== Cytoskeletal residue left after cytosol extraction of DMSO-treated human U2OS osteosarcoma cells [1-203 of 2846] ==

Human U2OS osteosarcoma cells were given DMSO vehicle only. They were then briefly permeabilised on ice in a glycerol-rich, microtubule-stabilising buffer with mild detergents, which washes out cytosolic proteins and free tubulin but leaves polymerised microtubules and other insoluble structures on the dish. The remaining material was collected in 8 M urea. This vehicle arm is the baseline against which the study compares cells pre-treated with nocodazole, which depolymerises microtubules, or taxol, which stabilises them, in order to find microtubule-associated proteins.

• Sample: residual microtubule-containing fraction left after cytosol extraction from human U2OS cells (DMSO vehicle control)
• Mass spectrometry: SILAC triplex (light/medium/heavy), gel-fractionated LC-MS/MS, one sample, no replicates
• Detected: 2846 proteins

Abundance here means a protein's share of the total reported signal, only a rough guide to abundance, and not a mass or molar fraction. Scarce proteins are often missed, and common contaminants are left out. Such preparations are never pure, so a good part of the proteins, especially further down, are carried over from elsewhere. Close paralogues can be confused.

1. VIM Vimentin; 65000 ppm, annotated in: cytoplasm and cytoskeleton
2. PLEC Plectin; 36000 ppm, annotated in: cytoplasm and cytoskeleton
3. ACTG1 Actin, cytoplasmic 2; 34000 ppm, annotated in: cytoplasm and cytoskeleton
4. MYH9 Myosin-9; 21000 ppm, annotated in: cytoplasm and cytoskeleton
5. SPTAN1 Spectrin alpha chain, non-erythrocytic 1; 20000 ppm, annotated in: cytoplasm and cytoskeleton
6. TUBB4B Tubulin beta-4B chain; 19000 ppm, annotated in: cytoplasm and cytoskeleton
7. TUBA1B Tubulin alpha-1B chain; 19000 ppm, annotated in: cytoplasm and cytoskeleton
8. H2BC9/H2BC15/H2BC4/… Histone H2B type 1-H; 17000 ppm, annotated in: nucleus and chromosome
9. HNRNPA2B1 Heterogeneous nuclear ribonucleoproteins A2/B1; 14000 ppm, annotated in: nucleus and nucleoplasm
10. FLNC Filamin-C; 14000 ppm, annotated in: cytoplasm and membrane
11. H2AC18/H2AC20 Histone H2A type 2-A; 14000 ppm, annotated in: nucleus and chromosome
12. FLNA Filamin-A; 13000 ppm, annotated in: cytoplasm and cell cortex
13. NPM1 Nucleophosmin; 11000 ppm, annotated in: nucleus and nucleolus
14. ACTN1 Alpha-actinin-1; 10000 ppm, annotated in: cytoplasm and cytoskeleton
15. HNRNPA1/HNRNPA1L2 Heterogeneous nuclear ribonucleoprotein A1; 10000 ppm, annotated in: nucleus and cytoplasm
16. AHNAK Neuroblast differentiation-associated protein AHNAK; 10000 ppm, annotated in: nucleus
17. SPTBN1 Spectrin beta chain, non-erythrocytic 1; 9400 ppm, annotated in: cytoplasm and cytoskeleton
18. LMNA Prelamin-A/C; 8100 ppm, annotated in: nucleus and nucleoplasm
19. FLNB Filamin-B; 7700 ppm, annotated in: cytoplasm and cell cortex
20. NCL Nucleolin; 6600 ppm, annotated in: nucleus and nucleolus
21. RPS7 Small ribosomal subunit protein eS7; 6600 ppm, annotated in: cytoplasm and cytoskeleton
22. ACTN4 Alpha-actinin-4; 6200 ppm, annotated in: nucleus and cytoplasm
23. MATR3 Matrin-3; 5900 ppm, annotated in: nucleus
24. HNRNPC Heterogeneous nuclear ribonucleoproteins C1/C2; 5800 ppm, annotated in: nucleus
25. CLTC Clathrin heavy chain 1; 5700 ppm, annotated in: cytoplasmic vesicle membrane and membrane
26. RPS27A/UBC/UBB/… Ubiquitin-ribosomal protein eS31 fusion protein; 5400 ppm, annotated in: cytoplasm and nucleus
27. KRT8 Keratin, type II cytoskeletal 8; 5400 ppm, annotated in: cytoplasm and nucleus
28. RPS8 Small ribosomal subunit protein eS8; 5300 ppm, annotated in: cytoplasm and membrane
29. HNRNPU Heterogeneous nuclear ribonucleoprotein U; 5100 ppm, annotated in: nucleus and chromosome
30. HSPA8 Heat shock cognate 71 kDa protein; 5000 ppm, annotated in: cytoplasm and melanosome
31. DHX9 ATP-dependent RNA helicase A; 4900 ppm, annotated in: nucleus and nucleoplasm
32. HNRNPA3 Heterogeneous nuclear ribonucleoprotein A3; 4800 ppm, annotated in: nucleus
33. HNRNPK Heterogeneous nuclear ribonucleoprotein K; 4600 ppm, annotated in: cytoplasm and nucleus
34. RPS3A Small ribosomal subunit protein eS1; 4500 ppm, annotated in: cytoplasm and nucleus
35. RPL7 Large ribosomal subunit protein uL30; 4400 ppm, annotated in: cytoplasm
36. KRT18 Keratin, type I cytoskeletal 18; 4400 ppm, annotated in: nucleus and cytoplasm
37. RPL27 Large ribosomal subunit protein eL27; 4300 ppm, annotated in: cytoplasm and cytosol
38. RPLP0/RPLP0P6 Large ribosomal subunit protein uL10; 4300 ppm, annotated in: nucleus and cytoplasm
39. RPL9 Large ribosomal subunit protein uL6; 4200 ppm, annotated in: cytoplasm
40. H4C1 Histone H4; 4200 ppm, annotated in: nucleus and chromosome
41. ACTC1/ACTA2/ACTG2/… Actin, alpha cardiac muscle 1; 4100 ppm, annotated in: cytoplasm and cytoskeleton
42. RPL18 Large ribosomal subunit protein eL18; 4100 ppm, annotated in: cytoplasm and cytosol
43. RPS15 Small ribosomal subunit protein uS19; 4000 ppm, annotated in: cytoplasm
44. TPR Nucleoprotein TPR; 3900 ppm, annotated in: nucleus and nuclear pore complex
45. RPSA Small ribosomal subunit protein uS2; 3800 ppm, annotated in: cell membrane and cytoplasm
46. TUBB Tubulin beta chain; 3700 ppm, annotated in: cytoplasm and cytoskeleton
47. DBN1 Drebrin; 3700 ppm, annotated in: cytoplasm and cell projection
48. RPL17 Large ribosomal subunit protein uL22; 3600 ppm, annotated in: cytoplasm
49. HNRNPM Heterogeneous nuclear ribonucleoprotein M; 3600 ppm, annotated in: nucleus and nucleolus
50. H2BC3/H2BC21/H2BC17/… Histone H2B type 1-B; 3600 ppm, annotated in: nucleus and chromosome
51. SFPQ Splicing factor, proline- and glutamine-rich; 3500 ppm, annotated in: nucleus and cytoplasm
52. RPL5 Large ribosomal subunit protein uL18; 3500 ppm, annotated in: cytoplasm and nucleus
53. RPL23A Large ribosomal subunit protein uL23; 3400 ppm, annotated in: cytoplasm and nucleus
54. RPS17 Small ribosomal subunit protein eS17; 3400 ppm, annotated in: cytoplasm and nucleus
55. RPS9 Small ribosomal subunit protein uS4; 3300 ppm, annotated in: cytoplasm and nucleus
56. RPS13 Small ribosomal subunit protein uS15; 3300 ppm, annotated in: cytoplasm and nucleus
57. RPL4 Large ribosomal subunit protein uL4; 3200 ppm, annotated in: cytoplasm
58. RPS2 Small ribosomal subunit protein uS5; 3200 ppm, annotated in: cytoplasm and nucleus
59. SF3B2 Splicing factor 3B subunit 2; 3200 ppm, annotated in: nucleus
60. ANXA2/ANXA2P2 Annexin A2; 3100 ppm, annotated in: secreted and extracellular space
61. RPL7A Large ribosomal subunit protein eL8; 3100 ppm, annotated in: cytoplasm
62. RPL10A Large ribosomal subunit protein uL1; 3100 ppm, annotated in: cytoplasm
63. RPL10 Large ribosomal subunit protein uL16; 3100 ppm, annotated in: cytoplasm
64. RPS12 Small ribosomal subunit protein eS12; 3000 ppm, annotated in: cytoplasm and nucleus
65. RPL32 Large ribosomal subunit protein eL32; 2900 ppm, annotated in: cytoplasm
66. PRPF8 Pre-mRNA-processing-splicing factor 8; 2900 ppm, annotated in: nucleus
67. RPS6 Small ribosomal subunit protein eS6; 2900 ppm, annotated in: cytoplasm and nucleus
68. RPL15 Large ribosomal subunit protein eL15; 2800 ppm, annotated in: cytoplasm
69. RPS4X Small ribosomal subunit protein eS4, X isoform; 2800 ppm, annotated in: cytoplasm and nucleus
70. RPL30 Large ribosomal subunit protein eL30; 2800 ppm, annotated in: cytoplasm
71. RPL13 Large ribosomal subunit protein eL13; 2800 ppm, annotated in: cytoplasm
72. RPS3 Small ribosomal subunit protein uS3; 2800 ppm, annotated in: cytoplasm and nucleus
73. RPL27A Large ribosomal subunit protein uL15; 2800 ppm, annotated in: cytoplasm
74. RPS18 Small ribosomal subunit protein uS13; 2800 ppm, annotated in: cytoplasm
75. HNRNPH1 Heterogeneous nuclear ribonucleoprotein H; 2800 ppm, annotated in: nucleus and nucleoplasm
76. RPL12 Large ribosomal subunit protein uL11; 2700 ppm, annotated in: cytoplasm
77. NES Nestin; 2700 ppm
78. MYL12B Myosin regulatory light chain 12B; 2700 ppm
79. H3C15 Histone H3.2; 2600 ppm, annotated in: nucleus and chromosome
80. TAGLN2 Transgelin-2; 2600 ppm
81. EEF1D Elongation factor 1-delta; 2600 ppm, annotated in: nucleus
82. THRAP3 Thyroid hormone receptor-associated protein 3; 2500 ppm, annotated in: nucleus and nucleoplasm
83. RPL36 Large ribosomal subunit protein eL36; 2500 ppm, annotated in: cytoplasm and cytosol
84. PHB1 Prohibitin 1; 2500 ppm, annotated in: mitochondrion and nucleus
85. RPL6 Large ribosomal subunit protein eL6; 2400 ppm, annotated in: cytoplasm and cytosol
86. RPS5 Small ribosomal subunit protein uS7; 2400 ppm, annotated in: cytoplasm and nucleus
87. H1-2 Histone H1.2; 2400 ppm, annotated in: nucleus and chromosome
88. RPL21 Large ribosomal subunit protein eL21; 2300 ppm, annotated in: cytoplasm and cytosol
89. TUBB2B Tubulin beta-2B chain; 2300 ppm, annotated in: cytoplasm and cytoskeleton
90. RPL8 Large ribosomal subunit protein uL2; 2300 ppm, annotated in: cytoplasm
91. PPIA Peptidyl-prolyl cis-trans isomerase A; 2200 ppm, annotated in: cytoplasm and secreted
92. HNRNPL Heterogeneous nuclear ribonucleoprotein L; 2200 ppm, annotated in: nucleus and nucleoplasm
93. RPS14 Small ribosomal subunit protein uS11; 2200 ppm, annotated in: cytoplasm and nucleus
94. RPL23 Large ribosomal subunit protein uL14; 2200 ppm, annotated in: cytoplasm
95. RPL22 Large ribosomal subunit protein eL22; 2200 ppm, annotated in: cytoplasm
96. RPL13A/RPL13AP3 Large ribosomal subunit protein uL13; 2200 ppm, annotated in: cytoplasm
97. RPL31 Large ribosomal subunit protein eL31; 2100 ppm, annotated in: cytoplasm
98. SNRPD3 Small nuclear ribonucleoprotein Sm D3; 2100 ppm, annotated in: cytoplasm and cytosol
99. LMNB1 Lamin-B1; 2100 ppm, annotated in: nucleus
100. LIMA1 LIM domain and actin-binding protein 1; 2000 ppm, annotated in: cytoplasm and cell junction
101. CALD1 Caldesmon; 2000 ppm, annotated in: cytoplasm and cytoskeleton
102. RPS11 Small ribosomal subunit protein uS17; 2000 ppm, annotated in: cytoplasm and nucleus
103. SNRPD1 Small nuclear ribonucleoprotein Sm D1; 2000 ppm, annotated in: cytoplasm and cytosol
104. HNRNPH3 Heterogeneous nuclear ribonucleoprotein H3; 2000 ppm, annotated in: nucleus
105. GAPDH Glyceraldehyde-3-phosphate dehydrogenase; 2000 ppm, annotated in: cytoplasm and cytosol
106. SF3B3 Splicing factor 3B subunit 3; 2000 ppm, annotated in: nucleus
107. ILF3 Interleukin enhancer-binding factor 3; 2000 ppm, annotated in: nucleus and nucleolus
108. PRDX1 Peroxiredoxin-1; 2000 ppm, annotated in: cytoplasm and melanosome
109. EIF3B Eukaryotic translation initiation factor 3 subunit B; 2000 ppm, annotated in: cytoplasm and stress granule
110. RPS24 Small ribosomal subunit protein eS24; 1900 ppm, annotated in: cytoplasm and nucleus
111. RPS20 Small ribosomal subunit protein uS10; 1900 ppm, annotated in: cytoplasm
112. SNRPB/SNRPN Small nuclear ribonucleoprotein-associated proteins B and B'; 1900 ppm, annotated in: cytoplasm and cytosol
113. RACK1 Small ribosomal subunit protein RACK1; 1900 ppm, annotated in: cell membrane and cytoplasm
114. PRKDC DNA-dependent protein kinase catalytic subunit; 1900 ppm, annotated in: nucleus and nucleolus
115. SNRPD2 Small nuclear ribonucleoprotein Sm D2; 1900 ppm, annotated in: cytoplasm and cytosol
116. DDX39B Spliceosome RNA helicase DDX39B; 1900 ppm, annotated in: nucleus and cytoplasm
117. ILF2 Interleukin enhancer-binding factor 2; 1900 ppm, annotated in: nucleus and nucleolus
118. HNRNPD Heterogeneous nuclear ribonucleoprotein D0; 1900 ppm, annotated in: nucleus and cytoplasm
119. ATP5F1B ATP synthase F(1) complex subunit beta, mitochondrial; 1900 ppm, annotated in: mitochondrion
120. RPL3 Large ribosomal subunit protein uL3; 1800 ppm, annotated in: nucleus and nucleolus
121. LRPPRC Leucine-rich PPR motif-containing protein, mitochondrial; 1800 ppm, annotated in: mitochondrion and nucleus
122. EEF1G Elongation factor 1-gamma; 1800 ppm
123. PTBP1 Polypyrimidine tract-binding protein 1; 1800 ppm, annotated in: nucleus
124. H2AZ2/H2AZ1 Histone H2A.V; 1800 ppm, annotated in: nucleus and chromosome
125. ELAVL1 ELAV-like protein 1; 1700 ppm, annotated in: cytoplasm and nucleus
126. SNRNP200 U5 small nuclear ribonucleoprotein 200 kDa helicase; 1700 ppm, annotated in: nucleus
127. CFL1 Cofilin-1; 1700 ppm, annotated in: nucleus and cytoplasm
128. RPS19 Small ribosomal subunit protein eS19; 1700 ppm, annotated in: cytoplasm and nucleus
129. RPL24 Large ribosomal subunit protein eL24; 1600 ppm, annotated in: cytoplasm
130. BCLAF1 Bcl-2-associated transcription factor 1; 1600 ppm, annotated in: cytoplasm and nucleus
131. G3BP1 Ras GTPase-activating protein-binding protein 1; 1600 ppm, annotated in: cytoplasm and cytosol
132. SF3B1 Splicing factor 3B subunit 1; 1600 ppm, annotated in: nucleus
133. RPLP1 Large ribosomal subunit protein P1; 1600 ppm
134. RPS26/RPS26P11 Small ribosomal subunit protein eS26; 1600 ppm, annotated in: cytoplasm and cytosol
135. HNRNPF Heterogeneous nuclear ribonucleoprotein F; 1600 ppm, annotated in: nucleus and nucleoplasm
136. SRSF3 Serine/arginine-rich splicing factor 3; 1500 ppm, annotated in: nucleus and cytoplasm
137. RPS25 Small ribosomal subunit protein eS25; 1500 ppm, annotated in: cytoplasm
138. PABPC1 Polyadenylate-binding protein 1; 1500 ppm, annotated in: cytoplasm and stress granule
139. RPL19 Large ribosomal subunit protein eL19; 1500 ppm, annotated in: cytoplasm
140. EPB41L2 Band 4.1-like protein 2; 1500 ppm, annotated in: cytoplasm and cytoskeleton
141. HSPD1 60 kDa heat shock protein, mitochondrial; 1500 ppm, annotated in: mitochondrion
142. SF3A1 Splicing factor 3A subunit 1; 1500 ppm, annotated in: nucleus
143. RPS15A Small ribosomal subunit protein uS8; 1500 ppm, annotated in: cytoplasm and nucleus
144. RPLP2 Large ribosomal subunit protein P2; 1500 ppm
145. PCNA Proliferating cell nuclear antigen; 1400 ppm, annotated in: nucleus
146. PALLD Palladin; 1400 ppm, annotated in: cytoplasm and cytoskeleton
147. SLC25A5 ADP/ATP translocase 2; 1400 ppm, annotated in: mitochondrion and membrane
148. DDX5 Probable ATP-dependent RNA helicase DDX5; 1400 ppm, annotated in: nucleus and nucleolus
149. RPL18A Large ribosomal subunit protein eL20; 1400 ppm, annotated in: cytoplasm
150. BTF3 Transcription factor BTF3; 1400 ppm, annotated in: cytoplasm and nucleus
151. VDAC1 Non-selective voltage-gated ion channel VDAC1; 1400 ppm, annotated in: mitochondrion and cell membrane
152. BAG2 BAG family molecular chaperone regulator 2; 1300 ppm
153. CHD4 Chromodomain-helicase-DNA-binding protein 4; 1300 ppm, annotated in: nucleus and cytoplasm
154. EPB41L3 Band 4.1-like protein 3; 1300 ppm, annotated in: cytoplasm and cytoskeleton
155. EIF6 Eukaryotic translation initiation factor 6; 1300 ppm, annotated in: cytoplasm and nucleus
156. RPL38 Large ribosomal subunit protein eL38; 1300 ppm, annotated in: cytoplasm
157. SEPTIN2 Septin-2; 1300 ppm, annotated in: cytoplasm and cytoskeleton
158. RPL28 Large ribosomal subunit protein eL28; 1300 ppm, annotated in: cytoplasm
159. RPL35 Large ribosomal subunit protein uL29; 1200 ppm, annotated in: cytoplasm
160. HNRNPDL Heterogeneous nuclear ribonucleoprotein D-like; 1200 ppm, annotated in: nucleus and cytoplasm
161. MAP1B Microtubule-associated protein 1B; 1200 ppm, annotated in: cytoplasm and cytoskeleton
162. CBX3 Chromobox protein homolog 3; 1200 ppm, annotated in: nucleus
163. RPL11 Large ribosomal subunit protein uL5; 1200 ppm, annotated in: nucleus and nucleolus
164. RPS16 Small ribosomal subunit protein uS9; 1200 ppm, annotated in: cytoplasm and nucleus
165. RPS23 Small ribosomal subunit protein uS12; 1200 ppm, annotated in: cytoplasm and cytosol
166. PNN Pinin; 1200 ppm, annotated in: nucleus and cell junction
167. SNRPE Small nuclear ribonucleoprotein E; 1200 ppm, annotated in: cytoplasm and cytosol
168. RALY RNA-binding protein Raly; 1200 ppm, annotated in: nucleus
169. ENO1 Alpha-enolase; 1200 ppm, annotated in: cytoplasm and cell membrane
170. VCP Transitional endoplasmic reticulum ATPase; 1100 ppm, annotated in: cytoplasm and cytosol
171. NONO Non-POU domain-containing octamer-binding protein; 1100 ppm, annotated in: nucleus and nucleolus
172. CBX1 Chromobox protein homolog 1; 1100 ppm, annotated in: nucleus
173. RBBP4 Histone-binding protein RBBP4; 1100 ppm, annotated in: nucleus and chromosome
174. RSL1D1 Ribosomal L1 domain-containing protein 1; 1100 ppm, annotated in: nucleus and nucleolus
175. RPL34 Large ribosomal subunit protein eL34; 1100 ppm, annotated in: cytoplasm and cytosol
176. H2AX Histone H2AX; 1100 ppm, annotated in: nucleus and chromosome
177. VDAC2 Non-selective voltage-gated ion channel VDAC2; 1100 ppm, annotated in: mitochondrion and membrane
178. NPM3 Nucleoplasmin-3; 1100 ppm, annotated in: nucleus and nucleolus
179. HNRNPAB Heterogeneous nuclear ribonucleoprotein A/B; 1100 ppm, annotated in: nucleus and cytoplasm
180. EEF1A1/EEF1A1P5 Elongation factor 1-alpha 1; 1100 ppm, annotated in: cytoplasm and nucleus
181. YWHAZ 14-3-3 protein zeta/delta; 1100 ppm, annotated in: cytoplasm and melanosome
182. EFTUD2 116 kDa U5 small nuclear ribonucleoprotein component; 1100 ppm, annotated in: nucleus
183. MYL6 Myosin light polypeptide 6; 1100 ppm
184. CNN3 Calponin-3; 1100 ppm
185. SNU13 NHP2-like protein 1; 1000 ppm, annotated in: nucleus and nucleolus
186. CNN1 Calponin-1; 1000 ppm
187. SRSF1 Serine/arginine-rich splicing factor 1; 1000 ppm, annotated in: cytoplasm and nucleus
188. EIF3C/EIF3CL Eukaryotic translation initiation factor 3 subunit C; 1000 ppm, annotated in: cytoplasm
189. SRSF7 Serine/arginine-rich splicing factor 7; 1000 ppm, annotated in: nucleus and cytoplasm
190. HSPA1A/HSPA1B Heat shock 70 kDa protein 1A; 1000 ppm, annotated in: cytoplasm and nucleus
191. SAFB Scaffold attachment factor B1; 1000 ppm, annotated in: nucleus
192. EIF4G1 Eukaryotic translation initiation factor 4 gamma 1; 990 ppm, annotated in: cytoplasm and nucleus
193. PPP1CA Serine/threonine-protein phosphatase PP1-alpha catalytic subunit; 990 ppm, annotated in: cytoplasm and nucleus
194. TUBB6 Tubulin beta-6 chain; 990 ppm, annotated in: cytoplasm and cytoskeleton
195. PA2G4 Proliferation-associated protein 2G4; 980 ppm, annotated in: cytoplasm and nucleus
196. SNRPA U1 small nuclear ribonucleoprotein A; 960 ppm, annotated in: nucleus
197. RBM14 RNA-binding protein 14; 960 ppm, annotated in: nucleus and nucleolus
198. LMNB2 Lamin-B2; 950 ppm, annotated in: nucleus
199. TRA2B Transformer-2 protein homolog beta; 930 ppm, annotated in: nucleus
200. RPL26/RPL26L1 Large ribosomal subunit protein uL24; 930 ppm, annotated in: cytoplasm
201. DST Dystonin; 920 ppm, annotated in: cytoplasm and cytoskeleton
202. UPF1 Regulator of nonsense transcripts 1; 900 ppm, annotated in: cytoplasm and p-body
203. NUMA1 Nuclear mitotic apparatus protein 1; 900 ppm, annotated in: nucleus and nucleoplasm

The residue is led by vimentin and plectin of the intermediate-filament network, followed by actin, non-muscle myosin, spectrins, filamins and alpha-actinins, with alpha- and beta-tubulins also near the top. Histones, lamin A/C, heterogeneous nuclear ribonucleoproteins and many ribosomal proteins are also prominent, so the fraction holds nuclei and other detergent-resistant structures as well as microtubules. Classic microtubule-associated proteins such as MAP4 rank far lower than the structural proteins.